## NCU02480, Short-chain dehydrogenase/reductase, Neurospora crassa

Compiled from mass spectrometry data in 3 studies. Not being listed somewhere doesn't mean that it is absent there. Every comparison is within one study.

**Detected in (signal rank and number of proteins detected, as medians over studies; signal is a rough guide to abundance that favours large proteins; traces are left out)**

- mycelium	#620 of 3600 (1 study)
- cultured cells	#630 of 3200 (2 studies, 370 to 890)
- conidia	#930 of 3600 (1 study)